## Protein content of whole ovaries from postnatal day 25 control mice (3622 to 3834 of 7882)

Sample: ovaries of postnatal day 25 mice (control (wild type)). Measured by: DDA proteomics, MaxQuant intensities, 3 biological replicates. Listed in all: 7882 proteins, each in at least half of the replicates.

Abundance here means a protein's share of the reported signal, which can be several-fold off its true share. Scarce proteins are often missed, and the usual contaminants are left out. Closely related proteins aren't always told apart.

Tubulin-specific chaperone cofactor E-like protein (Tbcel) [Q8C5W3]  39 ppm
Calcium-binding protein 39-like (Cab39l) [Q9DB16]  39 ppm
La-related protein 4B (Larp4b) [Q6A0A2]  39 ppm
RNA exonuclease 4 (Rexo4) [Q6PAQ4]  39 ppm
Guanylate-binding protein 7 (Gbp7) [Q91Z40]  39 ppm
Probable ATP-dependent RNA helicase DDX20 (Ddx20) [Q9JJY4]  39 ppm
RNA-binding protein with multiple splicing 2 (Rbpms2) [Q8VC52]  39 ppm
Dimethyladenosine transferase (Dimt1) [Q9D0D4]  39 ppm
Conserved oligomeric Golgi complex subunit 1 (Cog1) [Q9Z160]  39 ppm
Atlastin-2 (Atl2) [Q6PA06]  39 ppm
Transcription factor GATA-4 (Gata4) [Q08369]  39 ppm
SWI/SNF-related matrix-associated actin-dependent regulator of chromatin subfamily A member 1 (Smarca1) [Q6PGB8]  39 ppm
Pre-mRNA-splicing regulator WTAP (Wtap) [Q9ER69]  39 ppm
Leucine-rich repeat and calponin homology domain-containing protein 1 (Lrch1) [P62046]  39 ppm
Inositol oxygenase (Miox) [Q9QXN5]  39 ppm
Integrator complex subunit 1 (Ints1) [Q6P4S8]  39 ppm
Protein O-glucosyltransferase 1 (Poglut1) [Q8BYB9]  39 ppm
Protein PRRC2B (Prrc2b) [Q7TPM1]  39 ppm
Transmembrane protein 87A (Tmem87a) [Q8BXN9]  39 ppm
Serine/threonine-protein phosphatase 2A 56 kDa regulatory subunit epsilon isoform (Ppp2r5e) [Q61151]  39 ppm
Pre-mRNA-processing factor 40 homolog B (Prpf40b) [Q80W14]  39 ppm
Eukaryotic translation initiation factor 4 gamma 3 (Eif4g3) [Q80XI3]  39 ppm
Cullin-4B (Cul4b) [A2A432]  39 ppm
Mitochondrial transcription rescue factor 1 (Mtres1) [Q9CQF4]  39 ppm
Dual specificity protein phosphatase 3 (Dusp3) [Q9D7X3]  38 ppm
Galectin-3 (Lgals3) [P16110]  38 ppm
ATP-dependent RNA helicase DHX30 (Dhx30) [Q99PU8]  38 ppm
Stabilin-1 (Stab1) [Q8R4Y4]  38 ppm
Sentrin-specific protease 6 (Senp6) [Q6P7W0]  38 ppm
Protein Abitram (Abitram) [Q80ZQ9]  38 ppm
Nuclear factor 1 X-type (Nfix) [P70257]  38 ppm
H-2 class I histocompatibility antigen, K-B alpha chain (H2-K1) [P01901]  38 ppm
Ribonucleoside-diphosphate reductase subunit M2 (Rrm2) [P11157]  38 ppm
RNA N(6)-adenosine-methyltransferase METTL16 (Mettl16) [Q9CQG2]  38 ppm
Caspase-7 (Casp7) [P97864]  38 ppm
Endoglin (Eng) [Q63961]  38 ppm
Forkhead box protein P1 (Foxp1) [P58462]  38 ppm
Periplakin (Ppl) [Q9R269]  38 ppm
Growth hormone-inducible transmembrane protein (Ghitm) [Q91VC9]  38 ppm
Pyroglutamyl-peptidase 1 (Pgpep1) [Q9ESW8]  38 ppm
SRSF protein kinase 1 (Srpk1) [O70551]  38 ppm
Arginase-2, mitochondrial (Arg2) [O08691]  38 ppm
NAD-dependent protein deacetylase sirtuin-2 (Sirt2) [Q8VDQ8]  38 ppm
COUP transcription factor 2 (Nr2f2) [P43135]  38 ppm
Retinol dehydrogenase 13 (Rdh13) [Q8CEE7]  38 ppm
G patch domain-containing protein 8 (Gpatch8) [A2A6A1]  38 ppm
Talin-2 (Tln2) [Q71LX4]  38 ppm
COMM domain-containing protein 7 (Commd7) [Q8BG94]  38 ppm
Ectonucleotide pyrophosphatase/phosphodiesterase family member 3 (Enpp3) [Q6DYE8]  38 ppm
CWF19-like protein 2 (Cwf19l2) [Q8BG79]  38 ppm
Splicing factor, suppressor of white-apricot homolog (Sfswap) [Q3USH5]  38 ppm
Coiled-coil and C2 domain-containing protein 1A (Cc2d1a) [Q8K1A6]  38 ppm
Tudor domain-containing protein 3 (Tdrd3) [Q91W18]  38 ppm
N-alpha-acetyltransferase 40 (Naa40) [Q8VE10]  38 ppm
Etoposide-induced protein 2.4 (Ei24) [Q61070]  38 ppm
Malonyl-CoA-acyl carrier protein transacylase, mitochondrial (Mcat) [Q8R3F5]  38 ppm
Pre-rRNA-processing protein TSR1 homolog (Tsr1) [Q5SWD9]  38 ppm
2',5'-phosphodiesterase 12 (Pde12) [Q3TIU4]  38 ppm
Golgi SNAP receptor complex member 2 (Gosr2) [O35166]  38 ppm
Protein arginine N-methyltransferase 3 (Prmt3) [Q922H1]  38 ppm
MIF4G domain-containing protein (Mif4gd) [Q3UBZ5]  38 ppm
Kinesin light chain 4 (Klc4) [Q9DBS5]  38 ppm
ELAV-like protein 2 (Elavl2) [Q60899]  38 ppm
TBC1 domain family member 1 (Tbc1d1) [Q60949]  38 ppm
Active breakpoint cluster region-related protein (Abr) [Q5SSL4]  38 ppm
Rho guanine nucleotide exchange factor 18 (Arhgef18) [Q6P9R4]  38 ppm
Insulin-like growth factor-binding protein 5 (Igfbp5) [Q07079]  38 ppm
NPC intracellular cholesterol transporter 1 (Npc1) [O35604]  38 ppm
DNA topoisomerase 2-alpha (Top2a) [Q01320]  38 ppm
Ubiquitin carboxyl-terminal hydrolase MINDY-1 (Mindy1) [Q76LS9]  38 ppm
RNA-binding protein Musashi homolog 1 (Msi1) [Q61474]  38 ppm
ERO1-like protein alpha (Ero1a) [Q8R180]  38 ppm
Developmental pluripotency-associated protein 3 (Dppa3) [Q8QZY3]  38 ppm
Pericentrin (Pcnt) [P48725]  38 ppm
LRRN4 C-terminal-like protein (Lrrn4cl) [Q3TYX2]  38 ppm
Inhibin beta B chain (Inhbb) [Q04999]  38 ppm
Protein MAK16 homolog (Mak16) [Q8BGS0]  38 ppm
Polycomb group RING finger protein 2 (Pcgf2) [P23798]  38 ppm
Metallothionein-2 (Mt2) [P02798]  38 ppm
Mannose-1-phosphate guanylyltransferase regulatory subunit alpha (Gmppa) [Q922H4]  38 ppm
Hypoxia-inducible factor 1-alpha inhibitor (Hif1an) [Q8BLR9]  38 ppm
Peptidyl-prolyl cis-trans isomerase FKBP7 (Fkbp7) [O54998]  38 ppm
Sulfide:quinone oxidoreductase, mitochondrial (Sqor) [Q9R112]  38 ppm
Regulator of microtubule dynamics protein 3 (Rmdn3) [Q3UJU9]  38 ppm
Small ribosomal subunit protein uS15m (Mrps15) [Q9DC71]  38 ppm
Cytochrome c oxidase copper chaperone (Cox17) [P56394]  38 ppm
Tyrosine-protein phosphatase non-receptor type 2 (Ptpn2) [Q06180]  38 ppm
Pachytene checkpoint protein 2 homolog (Trip13) [Q3UA06]  38 ppm
Erbin (Erbin) [Q80TH2]  38 ppm
Integrator complex subunit 13 (IntS13) [Q8QZV7]  38 ppm
Splicing factor, arginine/serine-rich 19 (Scaf1) [Q5U4C3]  38 ppm
Apolipoprotein M (Apom) [Q9Z1R3]  38 ppm
Phosphoinositide 3-kinase regulatory subunit 4 (Pik3r4) [Q8VD65]  38 ppm
Cytoplasmic 60S subunit biogenesis factor ZNF622 (Znf622) [Q91VY9]  37 ppm
Ankyrin repeat and SAM domain-containing protein 1A (Anks1a) [P59672]  37 ppm
C-Jun-amino-terminal kinase-interacting protein 4 (Spag9) [Q58A65]  37 ppm
ADP-ribosylation factor-like protein 2-binding protein (Arl2bp) [Q9D385]  37 ppm
Microtubule cross-linking factor 1 (Mtcl1) [Q3UHU5]  37 ppm
CDKN2A-interacting protein (Cdkn2aip) [Q8BI72]  37 ppm
Double-stranded RNA-binding protein Staufen homolog 1 (Stau1) [Q9Z108]  37 ppm
Regulator of cell cycle RGCC (Rgcc) [Q9DBX1]  37 ppm
Mesothelin (Msln) [Q61468]  37 ppm
U3 small nucleolar ribonucleoprotein protein MPP10 (Mphosph10) [Q810V0]  37 ppm
Protein YIF1B (Yif1b) [Q9CX30]  37 ppm
WASH complex subunit 3 (Washc3) [Q9CR27]  37 ppm
Phosphatidylinositol 3,4,5-trisphosphate 5-phosphatase 2 (Inppl1) [Q6P549]  37 ppm
Vesicle transport protein SEC20 (Bnip1) [Q6QD59]  37 ppm
Activating signal cointegrator 1 complex subunit 2 (Ascc2) [Q91WR3]  37 ppm
HEAT repeat-containing protein 3 (Heatr3) [Q8BQM4]  37 ppm
Dynactin subunit 4 (Dctn4) [Q8CBY8]  37 ppm
Anaphase-promoting complex subunit 7 (Anapc7) [Q9WVM3]  37 ppm
Histocompatibility antigen 60b (H60b) [B1B212]  37 ppm, found in 2 of 3
DNA-directed RNA polymerase I subunit RPA34 (Polr1g) [Q76KJ5]  37 ppm
MMS19 nucleotide excision repair protein homolog (Mms19) [Q9D071]  37 ppm
Protein KTI12 homolog (Kti12) [Q9D1R2]  37 ppm
Disco-interacting protein 2 homolog B (Dip2b) [Q3UH60]  37 ppm
Dual specificity tyrosine-phosphorylation-regulated kinase 1A (Dyrk1a) [Q61214]  37 ppm
Pantothenate kinase 1 (Pank1) [Q8K4K6]  37 ppm
Protein deacetylase HDAC6 (Hdac6) [Q9Z2V5]  37 ppm
Acylcarnitine hydrolase (Ces2c) [Q91WG0]  37 ppm
Phosphatidylinositol 5-phosphate 4-kinase type-2 beta (Pip4k2b) [Q80XI4]  37 ppm
Laminin subunit alpha-5 (Lama5) [Q61001]  37 ppm
Myeloid differentiation primary response protein MyD88 (Myd88) [P22366]  37 ppm
Tetratricopeptide repeat protein 4 (Ttc4) [Q8R3H9]  37 ppm
Coiled-coil domain-containing protein 50 (Ccdc50) [Q810U5]  37 ppm
Polycomb protein EED (Eed) [Q921E6]  37 ppm
Receptor-interacting serine/threonine-protein kinase 1 (Ripk1) [Q60855]  37 ppm
RNA-binding protein PNO1 (Pno1) [Q9CPS7]  37 ppm
Vacuolar protein sorting-associated protein 28 homolog (Vps28) [Q9D1C8]  37 ppm
Chondroitin sulfate synthase 2 (Chpf) [Q6IQX7]  37 ppm
Chromodomain-helicase-DNA-binding protein 8 (Chd8) [Q09XV5]  37 ppm
GRIP and coiled-coil domain-containing protein 1 (Gcc1) [Q9D4H2]  37 ppm
SH3 and PX domain-containing protein 2B (Sh3pxd2b) [A2AAY5]  37 ppm
Thioredoxin-related transmembrane protein 2 (Tmx2) [Q9D710]  37 ppm
DNA-dependent protein kinase catalytic subunit (Prkdc) [P97313]  37 ppm
Pleckstrin homology-like domain family B member 2 (Phldb2) [Q8K1N2]  37 ppm
DDB1- and CUL4-associated factor 1 (Dcaf1) [Q80TR8]  37 ppm
Methionine-R-sulfoxide reductase B3, mitochondrial (Msrb3) [Q8BU85]  37 ppm
Tetraspanin-31 (Tspan31) [Q9CQ88]  37 ppm
Collagen alpha-3(IV) chain (Col4a3) [Q9QZS0]  37 ppm
Zinc finger protein ZFPM2 (Zfpm2) [Q8CCH7]  37 ppm
Synaptosomal-associated protein 23 (Snap23) [O09044]  37 ppm
Large ribosomal subunit protein mL55 (Mrpl55) [Q9CZ83]  37 ppm
DNA polymerase alpha catalytic subunit (Pola1) [P33609]  37 ppm
Hsp70-binding protein 1 (Hspbp1) [Q99P31]  37 ppm
Retinol dehydrogenase 14 (Rdh14) [Q9ERI6]  37 ppm
Negative elongation factor D (Nelfcd) [Q922L6]  37 ppm
Eukaryotic translation initiation factor 4E-binding protein 2 (Eif4ebp2) [P70445]  37 ppm
Leucine-rich repeat protein SHOC-2 (Shoc2) [O88520]  37 ppm
Poly(rC)-binding protein 3 (Pcbp3) [P57722]  37 ppm
tRNA-splicing endonuclease subunit Sen34 (Tsen34) [Q8BMZ5]  37 ppm
Glucocorticoid modulatory element-binding protein 2 (Gmeb2) [P58929]  37 ppm
Filamin-binding LIM protein 1 (Fblim1) [Q71FD7]  37 ppm
Zinc finger protein 593 (Znf593) [Q9DB42]  37 ppm
PRA1 family protein 2 (Praf2) [Q9JIG8]  37 ppm
TIMELESS-interacting protein (Tipin) [Q91WA1]  37 ppm
Calcineurin B homologous protein 1 (Chp1) [P61022]  37 ppm
COMM domain-containing protein 9 (Commd9) [Q8K2Q0]  37 ppm
UBX domain-containing protein 4 (Ubxn4) [Q8VCH8]  37 ppm
Protein phosphatase Slingshot homolog 3 (Ssh3) [Q8K330]  37 ppm
Ubiquitin-protein ligase E3C (Ube3c) [Q80U95]  37 ppm
Protein transport protein Sec24A (Sec24a) [Q3U2P1]  37 ppm
Transcription initiation factor TFIID subunit 9 (Taf9) [Q8VI33]  37 ppm
FHF complex subunit HOOK interacting protein 2A (Fhip2a) [Q8CDM8]  37 ppm
14-3-3 protein sigma (Sfn) [O70456]  37 ppm
Pre-B-cell leukemia transcription factor-interacting protein 1 (Pbxip1) [Q3TVI8]  37 ppm
Tuftelin-interacting protein 11 (Tfip11) [Q9ERA6]  36 ppm
Ribosome quality control complex subunit TCF25 (Tcf25) [Q8R3L2]  36 ppm
YTH domain-containing family protein 1 (Ythdf1) [P59326]  36 ppm
Coiled-coil domain-containing protein 86 (Ccdc86) [Q9JJ89]  36 ppm
Pre-mRNA-processing factor 39 (Prpf39) [Q8K2Z2]  36 ppm
GPI-anchor transamidase component PIGU (Pigu) [Q8K358]  36 ppm
Glucose-induced degradation protein 8 homolog (Gid8) [Q9D7M1]  36 ppm
Ubiquitin-associated and SH3 domain-containing protein B (Ubash3b) [Q8BGG7]  36 ppm
Lymphocyte antigen 6C1 (Ly6c1) [P0CW02]  36 ppm
Mitochondrial pyruvate carrier 2 (Mpc2) [Q9D023]  36 ppm
Vam6/Vps39-like protein (Vps39) [Q8R5L3]  36 ppm
tRNA (adenine(58)-N(1))-methyltransferase catalytic subunit TRMT61A (Trmt61a) [Q80XC2]  36 ppm
Nuclear receptor subfamily 2 group C member 2 (Nr2c2) [P49117]  36 ppm
Protein GOLM2 (Golm2) [Q6P2L7]  36 ppm
Negative elongation factor B (Nelfb) [Q8C4Y3]  36 ppm
RNA-binding protein 5 (Rbm5) [Q91YE7]  36 ppm
General transcription factor 3C polypeptide 5 (Gtf3c5) [Q8R2T8]  36 ppm
Microtubule-associated protein RP/EB family member 3 (Mapre3) [Q6PER3]  36 ppm
Peroxisomal acyl-coenzyme A oxidase 1 (Acox1) [Q9R0H0]  36 ppm
NEDD8 ultimate buster 1 (Nub1) [P54729]  36 ppm
Steroidogenic factor 1 (Nr5a1) [P33242]  36 ppm
Lactadherin (Mfge8) [P21956]  36 ppm
E3 ubiquitin-protein ligase AMFR (Amfr) [Q9R049]  36 ppm
General transcription factor 3C polypeptide 2 (Gtf3c2) [Q8BL74]  36 ppm
Recombining binding protein suppressor of hairless (Rbpj) [P31266]  36 ppm
Lymphocyte-specific protein 1 (Lsp1) [P19973]  36 ppm
Ubiquinol-cytochrome-c reductase complex assembly factor 3 (Uqcc3) [Q8K2T4]  36 ppm
Pre-mRNA-splicing factor SYF1 (Xab2) [Q9DCD2]  36 ppm
Surfeit locus protein 6 (Surf6) [P70279]  36 ppm
Broad substrate specificity ATP-binding cassette transporter ABCG2 (Abcg2) [Q7TMS5]  36 ppm
DNL-type zinc finger protein (Dnlz) [Q9D113]  36 ppm
Chromatin target of PRMT1 protein (Chtop) [Q9CY57]  36 ppm
Intraflagellar transport protein 22 homolog (Ift22) [Q9DAI2]  36 ppm
Inositol monophosphatase 2 (Impa2) [Q91UZ5]  36 ppm
N-alpha-acetyltransferase 25, NatB auxiliary subunit (Naa25) [Q8BWZ3]  36 ppm
Protein mono-ADP-ribosyltransferase PARP9 (Parp9) [Q8CAS9]  36 ppm
Protein-glucosylgalactosylhydroxylysine glucosidase (Pgghg) [Q8BP56]  36 ppm
DnaJ homolog subfamily C member 24 (Dnajc24) [Q91ZF0]  36 ppm
Proteasome subunit beta type-10 (Psmb10) [O35955]  36 ppm
BRISC complex subunit Abraxas 2 (Abraxas2) [Q3TCJ1]  36 ppm
Carbohydrate sulfotransferase 2 (Chst2) [Q80WV3]  36 ppm
Casein kinase I isoform gamma-3 (Csnk1g3) [Q8C4X2]  36 ppm
Mothers against decapentaplegic homolog 2 (Smad2) [Q62432]  36 ppm
Histone-lysine N-methyltransferase EHMT1 (Ehmt1) [Q5DW34]  36 ppm
Abl interactor 2 (Abi2) [P62484]  36 ppm
Exocyst complex component 8 (Exoc8) [Q6PGF7]  36 ppm
Protein archease (Zbtb8os) [Q505B7]  36 ppm